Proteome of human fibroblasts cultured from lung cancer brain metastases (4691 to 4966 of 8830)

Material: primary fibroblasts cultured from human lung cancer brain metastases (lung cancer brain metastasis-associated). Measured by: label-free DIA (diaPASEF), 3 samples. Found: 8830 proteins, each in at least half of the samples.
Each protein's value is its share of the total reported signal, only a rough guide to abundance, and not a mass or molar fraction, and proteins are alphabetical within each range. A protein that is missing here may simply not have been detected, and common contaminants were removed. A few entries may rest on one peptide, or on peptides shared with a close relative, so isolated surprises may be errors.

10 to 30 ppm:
gene	description
AAR2	Protein AAR2 homolog
ABCA10	ATP-binding cassette sub-family A member 10
ABCB10	ATP-binding cassette sub-family B member 10, mitochondrial
ABCC10	ATP-binding cassette sub-family C member 10
ACSS1	Acetyl-coenzyme A synthetase 2-like, mitochondrial
ACYP2	Acylphosphatase-2
ADAT3	Probable inactive tRNA-specific adenosine deaminase-like protein 3
ADCY3	Adenylate cyclase type 3
ADGRV1	Adhesion G-protein coupled receptor V1
ADNP	Activity-dependent neuroprotector homeobox protein
ADRA2A	Alpha-2A adrenergic receptor
AGPAT5	1-acyl-sn-glycerol-3-phosphate acyltransferase epsilon
AKAP8	A-kinase anchor protein 8
ALKBH5	RNA demethylase ALKBH5
ALMS1	Centrosome-associated protein ALMS1
ANKRD50	Ankyrin repeat domain-containing protein 50
AP5B1	AP-5 complex subunit beta-1
APOD	Apolipoprotein D
ARHGAP21	Rho GTPase-activating protein 21
ARHGEF18	Rho guanine nucleotide exchange factor 18
ARIH2	E3 ubiquitin-protein ligase ARIH2
ARNT	Aryl hydrocarbon receptor nuclear translocator
ARPIN	Arpin
ASH2L	Set1/Ash2 histone methyltransferase complex subunit ASH2
ATP13A3	Polyamine-transporting ATPase 13A3
ATP8B1	Phospholipid-transporting ATPase IC
ATPAF1	ATP synthase mitochondrial F1 complex assembly factor 1
BCKDK	Branched-chain alpha-ketoacid dehydrogenase kinase
BCL10	B-cell lymphoma/leukemia 10
BCL9L	B-cell CLL/lymphoma 9-like protein
BLOC1S2	Biogenesis of lysosome-related organelles complex 1 subunit 2
BLOC1S5	Biogenesis of lysosome-related organelles complex 1 subunit 5
BNIP3	BCL2/adenovirus E1B 19 kDa protein-interacting protein 3
BRAP	BRCA1-associated protein
BRI3BP	BRI3-binding protein
BTAF1	TATA-binding protein-associated factor 172
C8orf33	UPF0488 protein C8orf33
CALHM2	Calcium homeostasis modulator protein 2
CANT1	Soluble calcium-activated nucleotidase 1
CCNE1	G1/S-specific cyclin-E1
CDIP1	Cell death-inducing p53-target protein 1
CDKN2C	Cyclin-dependent kinase 4 inhibitor C
CDO1	Cysteine dioxygenase type 1
CEP131	Centrosomal protein of 131 kDa
CERCAM	Inactive glycosyltransferase 25 family member 3
CFAP36	Cilia- and flagella-associated protein 36
CFAP74	Cilia- and flagella-associated protein 74
CLMP	CXADR-like membrane protein
CNOT2	CCR4-NOT transcription complex subunit 2
CPEB2	Cytoplasmic polyadenylation element-binding protein 2
CPNE7	Copine-7
CPSF2	Cleavage and polyadenylation specificity factor subunit 2
CTSF	Cathepsin F
CTSS	Cathepsin S
DDHD2	Triacylglycerol hydrolase DDHD2
DDX31	ATP-dependent DNA helicase DDX31
DGAT1	Diacylglycerol O-acyltransferase 1
DGKZ	Diacylglycerol kinase zeta
DHX38	Pre-mRNA-splicing factor ATP-dependent RNA helicase PRP16
DNAH10	Dynein axonemal heavy chain 10
DNAJB6	DnaJ homolog subfamily B member 6
DNAJC19	Mitochondrial import inner membrane translocase subunit TIM14
DOCK9	Dedicator of cytokinesis protein 9
EGLN1	Egl nine homolog 1
EHBP1	EH domain-binding protein 1
ELOVL5	Very long chain fatty acid elongase 5
ENOSF1	Mitochondrial enolase superfamily member 1
ENPEP	Glutamyl aminopeptidase
EPHB4	Ephrin type-B receptor 4
ESF1	ESF1 homolog
EXOSC1	Exosome complex component CSL4
EXOSC9	Exosome complex component RRP45
FAIM	Fas apoptotic inhibitory molecule 1
FAM210B	Protein FAM210B, mitochondrial
FAM98C	Protein FAM98C
FDX2	Ferredoxin-2, mitochondrial
FIBP	Acidic fibroblast growth factor intracellular-binding protein
FKBP5	Peptidyl-prolyl cis-trans isomerase FKBP5
FLYWCH2	FLYWCH family member 2
FOXP1	Forkhead box protein P1
FOXRED1	FAD-dependent oxidoreductase domain-containing protein 1
FUT11	GDP-fucose protein O-fucosyltransferase 4
GFRA1	GDNF family receptor alpha-1
GHDC	GH3 domain-containing protein
GLYR1	Cytokine-like nuclear factor N-PAC
GOLPH3L	Golgi phosphoprotein 3-like
GSPT2	Eukaryotic peptide chain release factor GTP-binding subunit ERF3B
GTF2H3	General transcription factor IIH subunit 3
HDAC5	Histone deacetylase 5
HEATR5B	HEAT repeat-containing protein 5B
HEATR6	HEAT repeat-containing protein 6
HIP1R	Huntingtin-interacting protein 1-related protein
HNMT	Histamine N-methyltransferase
HSPA1L	Heat shock 70 kDa protein 1-like
HYCC2	Hyccin 2
HYI	Putative hydroxypyruvate isomerase
HYPK	Huntingtin-interacting protein K
IFT81	Intraflagellar transport protein 81 homolog
IGSF10	Immunoglobulin superfamily member 10
INA	Alpha-internexin
INTS3	Integrator complex subunit 3
KDM1A	Lysine-specific histone demethylase 1A
KIT	Mast/stem cell growth factor receptor Kit
KPTN	KICSTOR complex protein kaptin
KRAS	GTPase KRas
KRI1	Protein KRI1 homolog
LGALSL	Galectin-related protein
LHFPL6	LHFPL tetraspan subfamily member 6 protein
LMF2	Lipase maturation factor 2
LOX	Protein-lysine 6-oxidase
LPCAT4	Lysophospholipid acyltransferase LPCAT4
LPGAT1	Acyl-CoA:lysophosphatidylglycerol acyltransferase 1
LSM14A	Protein LSM14 homolog A
LYRM1	LYR motif-containing protein 1
MAP3K4	Mitogen-activated protein kinase kinase kinase 4
MAPK7	Mitogen-activated protein kinase 7
MAPK8	Mitogen-activated protein kinase 8
MED16	Mediator of RNA polymerase II transcription subunit 16
MGRN1	E3 ubiquitin-protein ligase MGRN1
MIB1	E3 ubiquitin-protein ligase MIB1
MICU1	Calcium uptake protein 1, mitochondrial
MID1	E3 ubiquitin-protein ligase Midline-1
MIER1	Mesoderm induction early response protein 1
MOCS2	Molybdopterin synthase catalytic subunit
MON1B	Vacuolar fusion protein MON1 homolog B
MPDZ	Multiple PDZ domain protein
MPG	DNA-3-methyladenine glycosylase
MRPL30	Large ribosomal subunit protein uL30m
MRPS15	Small ribosomal subunit protein uS15m
MRPS21	Small ribosomal subunit protein bS21m
MRPS24	Small ribosomal subunit protein uS3m
MRRF	Ribosome-recycling factor, mitochondrial
MSH2	DNA mismatch repair protein Msh2
MTFR1L	Mitochondrial fission regulator 1-like
NBN	Nibrin
NCS1	Neuronal calcium sensor 1
NFKB2	Nuclear factor NF-kappa-B p100 subunit
NFKBIB	NF-kappa-B inhibitor beta
NHLRC3	NHL repeat-containing protein 3
NID1	Nidogen-1
NKIRAS2	NF-kappa-B inhibitor-interacting Ras-like protein 2
NLE1	Notchless protein homolog 1
NOA1	Nitric oxide-associated protein 1
NOP9	Nucleolar protein 9
NR3C1	Glucocorticoid receptor
NT5DC2	5'-nucleotidase domain-containing protein 2
NUDCD1	NudC domain-containing protein 1
ORMDL1	ORM1-like protein 1
OSBPL5	Oxysterol-binding protein-related protein 5
PARD3	Partitioning defective 3 homolog
PARL	Presenilin-associated rhomboid-like protein, mitochondrial
PARN	Poly(A)-specific ribonuclease PARN
PARP12	Protein mono-ADP-ribosyltransferase PARP12
PCYOX1L	Prenylcysteine oxidase 1-like
PDS5A	Sister chromatid cohesion protein PDS5 homolog A
PDZD11	PDZ domain-containing protein 11
PHF23	PHD finger protein 23
PHF5A	PHD finger-like domain-containing protein 5A
PHKB	Phosphorylase b kinase regulatory subunit beta
PIAS1	E3 SUMO-protein ligase PIAS1
PIH1D1	PIH1 domain-containing protein 1
PITPNM1	Membrane-associated phosphatidylinositol transfer protein 1
PKP2	Plakophilin-2
PLCB4	1-phosphatidylinositol 4,5-bisphosphate phosphodiesterase beta-4
PLGRKT	Plasminogen receptor (KT)
PLPPR2	Phospholipid phosphatase-related protein type 2
PM20D2	Xaa-Arg dipeptidase
PPIL4	Peptidyl-prolyl cis-trans isomerase-like 4
PPP4R3A	Serine/threonine-protein phosphatase 4 regulatory subunit 3A
PPWD1	Peptidylprolyl isomerase domain and WD repeat-containing protein 1
PRKAA2	5'-AMP-activated protein kinase catalytic subunit alpha-2
PRPF38A	Pre-mRNA-splicing factor 38A
QRICH1	Transcriptional regulator QRICH1
RAB30	Ras-related protein Rab-30
RAP2C	Ras-related protein Rap-2c
RASA2	Ras GTPase-activating protein 2
RASA3	Ras GTPase-activating protein 3
RBM22	Pre-mRNA-splicing factor RBM22
RBM28	RNA-binding protein 28
RBMS3	RNA-binding motif, single-stranded-interacting protein 3
RBPJ	Recombining binding protein suppressor of hairless
RCL1	RNA 3'-terminal phosphate cyclase-like protein
RDH14	Retinol dehydrogenase 14
REEP4	Receptor expression-enhancing protein 4
RFC4	Replication factor C subunit 4
RGS22	Regulator of G-protein signaling 22
RIF1	Telomere-associated protein RIF1
RIOX1	Ribosomal oxygenase 1
RNASEH2C	Ribonuclease H2 subunit C
RNF20	E3 ubiquitin-protein ligase BRE1A
RNF25	E3 ubiquitin-protein ligase RNF25
ROR2	Tyrosine-protein kinase transmembrane receptor ROR2
RPP38	Ribonuclease P protein subunit p38
RRP15	RRP15-like protein
SAMD4B	Protein Smaug homolog 2
SEC23B	Protein transport protein Sec23B
SERAC1	Protein SERAC1
SERF2	Small EDRK-rich factor 2
SERINC5	Serine incorporator 5
SFRP1	Secreted frizzled-related protein 1
SGK3	Serine/threonine-protein kinase Sgk3
SHPK	Sedoheptulokinase
SIGMAR1	Sigma non-opioid intracellular receptor 1
SIN3A	Paired amphipathic helix protein Sin3a
SLC16A2	Monocarboxylate transporter 8
SLC25A17	Peroxisomal membrane protein PMP34
SLC25A46	Mitochondrial outer membrane protein SLC25A46
SLC2A8	Solute carrier family 2, facilitated glucose transporter member 8
SLC39A7	Zinc transporter SLC39A7
SLC4A1AP	Kanadaptin
SLC6A9	Sodium- and chloride-dependent glycine transporter 1
SMAP1	Stromal membrane-associated protein 1
SMIM20	Small integral membrane protein 20
SPHK2	Sphingosine kinase 2
SPIRE1	Protein spire homolog 1
SPPL2B	Signal peptide peptidase-like 2B
SRBD1	S1 RNA-binding domain-containing protein 1
ST7	Suppressor of tumorigenicity 7 protein
STARD3	StAR-related lipid transfer protein 3
STC2	Stanniocalcin-2
STK17B	Serine/threonine-protein kinase 17B
STX2	Syntaxin-2
STXBP2	Syntaxin-binding protein 2
SUOX	Sulfite oxidase, mitochondrial
SV2A	Synaptic vesicle glycoprotein 2A
TAPT1	Transmembrane anterior posterior transformation protein 1 homolog
TBC1D20	TBC1 domain family member 20
TBC1D8	TBC1 domain family member 8
TEAD1	Transcriptional enhancer factor TEF-1
TECPR2	Tectonin beta-propeller repeat-containing protein 2
TELO2	Telomere length regulation protein TEL2 homolog
THG1L	Probable tRNA(His) guanylyltransferase
THYN1	Thymocyte nuclear protein 1
TIMM10	Mitochondrial import inner membrane translocase subunit Tim10
TKTL2	Transketolase-like protein 2
TLE1	Transducin-like enhancer protein 1
TMED8	Protein TMED8
TMEM119	Transmembrane protein 119
TMEM128	Transmembrane protein 128
TMEM47	Transmembrane protein 47
TMEM50A	Transmembrane protein 50A
TMLHE	Trimethyllysine dioxygenase, mitochondrial
TNFAIP2	Tumor necrosis factor alpha-induced protein 2
TNFAIP8L3	Tumor necrosis factor alpha-induced protein 8-like protein 3
TRAPPC10	Trafficking protein particle complex subunit 10
TRAPPC12	Trafficking protein particle complex subunit 12
TRIM2	Tripartite motif-containing protein 2
TRPV2	Transient receptor potential cation channel subfamily V member 2
TSEN34	tRNA-splicing endonuclease subunit Sen34
TUT7	Terminal uridylyltransferase 7
TXNDC15	Thioredoxin domain-containing protein 15
UBE2D1	Ubiquitin-conjugating enzyme E2 D1
UBOX5	RING finger protein 37
UBR3	E3 ubiquitin-protein ligase UBR3
URGCP	Up-regulator of cell proliferation
USP13	Ubiquitin carboxyl-terminal hydrolase 13
USP25	Ubiquitin carboxyl-terminal hydrolase 25
USP46	Ubiquitin carboxyl-terminal hydrolase 46
USP48	Ubiquitin carboxyl-terminal hydrolase 48
UTP18	U3 small nucleolar RNA-associated protein 18 homolog
UVRAG	UV radiation resistance-associated gene protein
VCAN	Versican core protein
VPS13A	Intermembrane lipid transfer protein VPS13A
VWA5A	von Willebrand factor A domain-containing protein 5A
WDR20	WD repeat-containing protein 20
WDR35	WD repeat-containing protein 35
WDR43	WD repeat-containing protein 43
WDR46	WD repeat-containing protein 46
WIPI1	WD repeat domain phosphoinositide-interacting protein 1
WWP1	NEDD4-like E3 ubiquitin-protein ligase WWP1
YIPF3	Protein YIPF3
YY1	Transcriptional repressor protein YY1
ZBTB40	Zinc finger and BTB domain-containing protein 40
ZC3H13	Zinc finger CCCH domain-containing protein 13
ZNF512	Zinc finger protein 512
ZNF706	Zinc finger protein 706